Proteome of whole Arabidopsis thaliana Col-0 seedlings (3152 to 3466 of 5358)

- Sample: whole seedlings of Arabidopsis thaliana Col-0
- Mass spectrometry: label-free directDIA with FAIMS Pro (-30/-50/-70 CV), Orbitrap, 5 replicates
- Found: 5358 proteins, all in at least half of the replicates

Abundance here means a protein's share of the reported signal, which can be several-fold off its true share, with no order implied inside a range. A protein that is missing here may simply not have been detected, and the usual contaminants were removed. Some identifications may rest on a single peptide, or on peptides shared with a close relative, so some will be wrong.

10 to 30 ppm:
Gene or accession	Protein
AAO2	Indole-3-acetaldehyde oxidase
ABCB2	ABC transporter B family member 2
ABCB26	ABC transporter B family member 26, chloroplastic
ABCB4	ABC transporter B family member 4
ABCF4	ABC transporter F family member 4
ABCG7	ABC transporter G family member 7
ABH1	Nuclear cap-binding protein subunit 1
ACLA-3	ATP-citrate synthase alpha chain protein 3
ADNT1	Mitochondrial adenine nucleotide transporter ADNT1
AGAL2	Alpha-galactosidase 2
AGD14	Probable ADP-ribosylation factor GTPase-activating protein AGD14
AGD8	Probable ADP-ribosylation factor GTPase-activating protein AGD8
AHA3	ATPase 3, plasma membrane-type
AKR2B	Ankyrin repeat domain-containing protein 2B
ARC6	Protein ACCUMULATION AND REPLICATION OF CHLOROPLASTS 6, chloroplastic
AT1G04130.1	Tetratricopeptide repeat (TPR)-like superfamily protein
At1g04430	Probable methyltransferase PMT8
At1g07040	2-oxoadipate dioxygenase/decarboxylase, chloroplastic
At1g07830	ribosomal protein L29 family protein
At1g14650	Probable splicing factor 3A subunit 1
At1g16350	Inosine-5'-monophosphate dehydrogenase 2
At1g18250	Thaumatin-like protein
At1g20970	calponin-like domain protein
At1g21660	Chaperone DnaJ-domain superfamily protein
At1g24050	RNA-processing%2C Lsm domain-containing protein
At1g28680	HXXXD-type acyl-transferase family protein
At1g43690	ubiquitin interaction motif-containing protein
At1g43860	sequence-specific DNA binding transcription factor
At1g44820	Peptidase M20/M25/M40 family protein
At1g49740	PLC-like phosphodiesterases superfamily protein
At1g50450	Saccharopine dehydrogenase
At1g51730	Ubiquitin-conjugating enzyme family protein
At1g61730	Probable transcription factor At1g61730
AT1G61990.1	Mitochondrial transcription termination factor family protein
At1g64330	myosin heavy chain-like protein
At1g67750	Probable pectate lyase 5
At1g71810	Uncharacterized aarF domain-containing protein kinase At1g71810, chloroplastic
AT1G72640	NAD(P)-binding Rossmann-fold superfamily protein
At1g77122	At1g77122
AT1G78915	Tetratricopeptide repeat (TPR)-like superfamily protein
AT1G80030	Molecular chaperone Hsp40/DnaJ family protein
AT1G80770.1	P-loop containing nucleoside triphosphate hydrolases superfamily protein
At2g18330	AAA-type ATPase family protein
At2g18990	Thioredoxin domain-containing protein 9 homolog
AT2G20550	HSP40/DnaJ peptide-binding protein
At2g23820	Metal-dependent phosphohydrolase
At2g25430	Putative clathrin assembly protein At2g25430
AT2G25670	(thale cress) hypothetical protein
At2g25800	elongation factor Ts (DUF810)
At2g34810	Berberine bridge enzyme-like 16
At2g38770	P-loop containing nucleoside triphosphate hydrolases superfamily protein
At2g40600	appr-1-p processing enzyme family protein
At2g41950	DNA-directed RNA polymerase subunit beta
At2g45640	Histone deacetylase complex subunit SAP18
At2g47060	Probable receptor-like protein kinase At2g47060
AT3G01790	Ribosomal protein L13 family protein
At3g03980	NADPH-dependent aldehyde reductase-like protein, chloroplastic
AT3G04260.1	plastid transcriptionally active 3
At3g04780	PITH domain-containing protein At3g04780
AT3G07170	Sterile alpha motif (SAM) domain-containing protein
At3g07640	period circadian protein
AT3G07810	RNA-binding (RRM/RBD/RNP motifs) family protein
AT3G12640	RNA binding (RRM/RBD/RNP motifs) family protein
At3g15710	Peptidase S24/S26A/S26B/S26C family protein
At3g15810	Protein LURP-one-related 12
AT3G17900	heat-inducible transcription repressor
At3g18580	Nucleic acid-binding%2C OB-fold-like protein
At3g20800	Cell differentiation%2C Rcd1-like protein
At3g21140	Pyridoxamine 5'-phosphate oxidase family protein
AT3G22980	Ribosomal protein S5/Elongation factor G/III/V family protein
At3g23300	Probable methyltransferase PMT1
At3g25680	SLH domain protein
At3g26560	Probable pre-mRNA-splicing factor ATP-dependent RNA helicase DEAH5
AT3G29185	glutamate NMDA receptor subunit epsilon-1%2C putative (DUF3598)
At3g44190	FAD/NAD(P)-binding oxidoreductase family protein
AT3G45190	SIT4 phosphatase-associated family protein
AT3G48060	protein SUO
AT3G51330	Eukaryotic aspartyl protease family protein
At3g51510	transmembrane protein
At3g51890	Clathrin light chain 3
At3g53970	Probable proteasome inhibitor
AT3G54760	dentin sialophosphoprotein-like protein
At3g56060	Glucose-methanol-choline (GMC) oxidoreductase family protein
AT3G59870.1	hypothetical protein
AT3G61990.1	S-adenosyl-L-methionine-dependent methyltransferases superfamily protein
AT4G02120.1	CTP synthase family protein
At4g02480	AAA-type ATPase family protein
At4g05150	Octicosapeptide/Phox/Bem1p family protein
At4g10280	RmlC-like cupins superfamily protein
AT4G12320.1	cytochrome P450%2C family 706%2C subfamily A%2C polypeptide 6
At4g16260	Probable glucan endo-1,3-beta-glucosidase At4g16260
At4g17550	Putative glycerol-3-phosphate transporter 4
At4g17650	Polyketide cyclase / dehydrase and lipid transport protein
At4g20150	excitatory amino acid transporter
AT4G22010.1	SKU5 similar 4
AT4G22690	cytochrome P450%2C family 706%2C subfamily A%2C polypeptide 1
At4g23620	Ribosomal protein L25/Gln-tRNA synthetase%2C anti-codon-binding domain-containing protein
AT4G23730	Galactose mutarotase-like superfamily protein
At4g25940	Putative clathrin assembly protein At4g25940
At4g27120	DDRGK domain-containing protein 1
At4g28780	GDSL esterase/lipase At4g28780
At4g28940	Phosphorylase superfamily protein
At4g29120	Probable 3-hydroxyisobutyrate dehydrogenase-like 1, mitochondrial
At4g30330	Small nuclear ribonucleoprotein family protein
At4g36750	Probable NAD(P)H dehydrogenase (quinone) FQR1-like 2
AT4G39860	hematological/neurological-like protein
At5g03370	acylphosphatase family
At5g04710	Zn-dependent exopeptidases superfamily protein
AT5G06260.1	TLD-domain containing nucleolar protein
At5g07900	Mitochondrial transcription termination factor family protein
At5g14680	Adenine nucleotide alpha hydrolases-like superfamily protein
AT5G15320	ATP synthase E chain
At5g15910	NAD(P)-binding Rossmann-fold superfamily protein
AT5G16660.1	Low-density receptor-like protein
At5g18400	Anamorsin homolog
At5g19050	alpha/beta-Hydrolases superfamily protein
AT5G21105	Plant L-ascorbate oxidase
At5g29070	transmembrane protein
AT5G35180	ENHANCED DISEASE RESISTANCE protein (DUF1336)
AT5G40490.1	RNA-binding (RRM/RBD/RNP motifs) family protein
AT5G42760.1	Leucine carboxyl methyltransferase
AT5G48220	Aldolase-type TIM barrel family protein
AT5G49215	Pectin lyase-like superfamily protein
AT5G51410.1	LUC7 N terminus domain-containing protein
At5g57330	Galactose mutarotase-like superfamily protein
AT5G60460	Preprotein translocase Sec%2C Sec61-beta subunit protein
AT5G62720.1	Integral membrane HPP family protein
At5g66720	Probable protein phosphatase 2C 80
AT5G66860.1	Ribosomal protein L25/Gln-tRNA synthetase%2C anti-codon-binding domain-containing protein
ATO	Splicing factor SF3a60 homolog
ATR2	NADPH--cytochrome P450 reductase 2
ATR3	NADPH-dependent diflavin oxidoreductase 1
AXR4	Protein AUXIN RESPONSE 4
B''ALPHA	Serine/threonine protein phosphatase 2A regulatory subunit B''alpha
BAM1	Beta-amylase 1, chloroplastic
BAM5	Beta-amylase 5
BCHC2	BEACH domain-containing protein C2
BGAL3	Beta-galactosidase 3
BGLU16	Beta-glucosidase 16
BGLU40	Beta-glucosidase 40
BGLU42	Beta-glucosidase 42
BGLU8	Beta-glucosidase 8
BIG2	Brefeldin A-inhibited guanine nucleotide-exchange protein 2
BPG2	GTP-binding protein BRASSINAZOLE INSENSITIVE PALE GREEN 2, chloroplastic
BSD2	Protein BUNDLE SHEATH DEFECTIVE 2, chloroplastic
C50	Chaperone protein dnaJ 50
CATHB3	Cathepsin B-like protease 3
CB5-A	Cytochrome b5 isoform A
CB5LP	Cytochrome B5-like protein
CBSDUF2	DUF21 domain-containing protein At4g14230
CERK1	Chitin elicitor receptor kinase 1
CHY1	3-hydroxyisobutyryl-CoA hydrolase 1
CIPK26	CBL-interacting serine/threonine-protein kinase 26
CKA1	Casein kinase II subunit alpha-1
CKA4	Casein kinase II subunit alpha-4, chloroplastic
CLASP	CLIP-associated protein
COG3	Conserved oligomeric Golgi complex subunit 3
COG7	Conserved oligomeric Golgi complex subunit 7
COX5B-1	Cytochrome c oxidase subunit 5b-1, mitochondrial
COX6B-1	Cytochrome c oxidase subunit 6b-1
CRWN1	Protein CROWDED NUCLEI 1
CSLG3	Cellulose synthase-like protein G3
CSP2	Cold shock protein 2
CUL3A/CUL3B	Cullin-3A
CXE18	Probable carboxylesterase 18
CYP59	Peptidyl-prolyl cis-trans isomerase CYP59
CYP71B11	Cytochrome P450 71B11
CYP71B28	Cytochrome P450 71B28
CYP83B1	Cytochrome P450 83B1
DCL	Protein DCL homolog, chloroplastic
DEGP7	Protease Do-like 7
DUT	Deoxyuridine 5'-triphosphate nucleotidohydrolase
DXS	1-deoxy-D-xylulose-5-phosphate synthase, chloroplastic
EHD1	EH domain-containing protein 1
EIF4E1	Eukaryotic translation initiation factor 4E-1
EIF4G	Eukaryotic translation initiation factor 4G
EMB1187	Probable ethanolamine kinase
ERD15	Protein EARLY RESPONSIVE TO DEHYDRATION 15
ERDJ3B	DnaJ protein ERDJ3B
FAAH	Fatty acid amide hydrolase
FHY	Bifunctional riboflavin kinase/FMN phosphatase
FPS2	Farnesyl pyrophosphate synthase 2
FREE1	Protein FREE1
FTSHI4	Probable inactive ATP-dependent zinc metalloprotease FTSHI 4, chloroplastic
GASA9	Gibberellin-regulated protein 9
GCD1	Small ribosomal subunit protein mS75
GET3D	ATPase GET3D, chloroplastic
GRXS14	Monothiol glutaredoxin-S14, chloroplastic
GSTU22	Glutathione S-transferase U22
HIPP39	Heavy metal-associated isoprenylated plant protein 39
HISN5A/HISN5B	Imidazoleglycerol-phosphate dehydratase 1, chloroplastic
HMT-2	Homocysteine S-methyltransferase 2
HRD3A	ERAD-associated E3 ubiquitin-protein ligase component HRD3A
HSBP	Heat shock factor-binding protein
IPK	Isopentenyl phosphate kinase
IQD14	Protein IQ-DOMAIN 14
ISA2	Isoamylase 2, chloroplastic
JAL5	Jacalin-related lectin 5
KOC1	Protein KINASE OF THE OUTER CHLOROPLAST MEMBRANE 1
KTI12	Protein KTI12 homolog
LEA14	Probable desiccation-related protein LEA14
LKHA4	Leucine aminopeptidase
LKR/SDH	Alpha-aminoadipic semialdehyde synthase
LRX5	Leucine-rich repeat extensin-like protein 5
LUT2	Lycopene epsilon cyclase, chloroplastic
MENB	1,4-dihydroxy-2-naphthoyl-CoA synthase, peroxisomal
MSI2	WD-40 repeat-containing protein MSI2
MSR1	Protein MANNAN SYNTHESIS-RELATED 1
MT-CYB	Cytochrome b
NANA	Aspartic proteinase NANA, chloroplast
ndhI	NAD(P)H-quinone oxidoreductase subunit I, chloroplastic
NFYC9/NFYC3	Nuclear transcription factor Y subunit C-9
NHL12	NDR1/HIN1-like protein 12
NIFS1	Cysteine desulfurase, mitochondrial
NRPB2	DNA-directed RNA polymerase II subunit 2
NRPB8B	DNA-directed RNA polymerases II, IV and V subunit 8B
NUDT1	Nudix hydrolase 1
NUDT11	Nudix hydrolase 11
NUDT14	Nudix hydrolase 14, chloroplastic
NUP155	Nuclear pore complex protein NUP155
NUP50A	Nuclear pore complex protein NUP50A
PANK2	Pantothenate kinase 2
PAP29	Probable inactive purple acid phosphatase 29
PATL5	Patellin-5
PBL1	Probable serine/threonine-protein kinase PBL1
PCAP2	Plasma membrane-associated cation-binding protein 2
PDE338	Protein PIGMENT DEFECTIVE 338, chloroplastic
PDLP3	Plasmodesmata-located protein 3
PDX2	Probable pyridoxal 5'-phosphate synthase subunit PDX2
PER39	Peroxidase 39
PER70	Peroxidase 70
PEX7	Peroxisome biogenesis protein 7
PFK1	ATP-dependent 6-phosphofructokinase 1
PFP-BETA2	Pyrophosphate--fructose 6-phosphate 1-phosphotransferase subunit beta 2
PLSP1	Chloroplast processing peptidase
POT3	Potassium transporter 3
PP2A2	Serine/threonine-protein phosphatase PP2A-2 catalytic subunit
PPDK	Pyruvate, phosphate dikinase 1, chloroplastic
PRFB1	Peptide chain release factor PrfB1, chloroplastic
PRL1	Protein pleiotropic regulatory locus 1
PRMT11	Protein arginine N-methyltransferase 1.1
PRMT13	Probable histone-arginine methyltransferase 1.3
PUMPKIN	Uridylate kinase PUMPKIN, chloroplastic
PUR3	Phosphoribosylglycinamide formyltransferase, chloroplastic
PUX7	Plant UBX domain-containing protein 7
PYR1	Abscisic acid receptor PYR1
RABA5B	Ras-related protein RABA5b
RABE1D	Ras-related protein RABE1d
RAD52-1	DNA repair RAD52-like protein 1, mitochondrial
RALFL34	Protein RALF-like 34
RANGAP2	RAN GTPase-activating protein 2
RBP45A	Polyadenylate-binding protein RBP45A
RD19C	Probable cysteine protease RD19C
RDM16	Protein RDM16
RH11	DEAD-box ATP-dependent RNA helicase 11
RH8	DEAD-box ATP-dependent RNA helicase 8
RLK902	Probable inactive receptor kinase RLK902
RNS2	Ribonuclease 2
RPL19B	Large ribosomal subunit protein eL19z
RPL5B	Large ribosomal subunit protein uL18y
RPL7A	Large ribosomal subunit protein uL30z
RPN1B	26S proteasome non-ATPase regulatory subunit 2 homolog B
RPN2B	26S proteasome non-ATPase regulatory subunit 1 homolog B
rpoC1	DNA-directed RNA polymerase subunit beta'
RPP8L4	Probable disease resistance RPP8-like protein 4
RPS20	Small ribosomal subunit protein bS20c
RPS9C	Small ribosomal subunit protein uS4y
RPT4A	26S proteasome regulatory subunit 10B homolog A
RS31	Serine/arginine-rich splicing factor RS31
RTNLB4	Reticulon-like protein B4
SCAMP4	Secretory carrier-associated membrane protein 4
SCPL46	Serine carboxypeptidase-like 46
SCPL51	Serine carboxypeptidase-like 51
SDP6	Glycerol-3-phosphate dehydrogenase SDP6, mitochondrial
SDR	Tropinone reductase homolog At2g29360
SE	Serrate RNA effector molecule
SEC15B	Exocyst complex component SEC15B
SEC23B	Protein transport protein SEC23 B
SH3P1	SH3 domain-containing protein 1
SH3P3	SH3 domain-containing protein 3
SIP1-1	Aquaporin SIP1-1
SNAT2	GCN5-related N-acetyltransferase 1, chloroplastic
SP1L3	Protein SPIRAL1-like 3
SPT16	FACT complex subunit SPT16
SRO1	Probable inactive poly [ADP-ribose] polymerase SRO1
SS2	Starch synthase 2, chloroplastic/amyloplastic
SSL3	Protein STRICTOSIDINE SYNTHASE-LIKE 3
STIC2	Nucleoid-associated protein At2g24020, chloroplastic
STT3A	Dolichyl-diphosphooligosaccharide--protein glycosyltransferase subunit STT3A
STT3B	Dolichyl-diphosphooligosaccharide--protein glycosyltransferase subunit STT3B
TCP21/TCP7	Transcription factor TCP21
TCTP2	Translationally controlled tumor protein 2
TDX	TPR repeat-containing thioredoxin TDX
TGG5	Myrosinase 5
THY-2	Bifunctional dihydrofolate reductase-thymidylate synthase 2
TIC22L	Protein TIC 22-like, chloroplastic
TOM2A	Tobamovirus multiplication protein 2A
TOPP3	Serine/threonine-protein phosphatase PP1 isozyme 3
TPS6	Alpha,alpha-trehalose-phosphate synthase [UDP-forming] 6
TPS9	Probable alpha,alpha-trehalose-phosphate synthase [UDP-forming] 9
TTM3	Triphosphate tunnel metalloenzyme 3
TUBB1	Tubulin beta-1 chain
U2AF35A	Splicing factor U2af small subunit A
UGT71C4	Flavonol 3-O-glucosyltransferase UGT71C4
UGT73C5	UDP-glycosyltransferase 73C5
UGT74F2	UDP-glycosyltransferase 74F2
UGT76C2	UDP-glycosyltransferase 76C2
UGT85A2	UDP-glycosyltransferase 85A2
VAC14	Protein VAC14 homolog
VPS2.1	Vacuolar protein sorting-associated protein 2 homolog 1
VPS25	Vacuolar protein sorting-associated protein 25
XDH1	Xanthine dehydrogenase 1
XYN5	Endo-1,4-beta-xylanase 5
YIP4B	Protein YIP4b
ZFWD2	Zinc finger CCCH domain-containing protein 63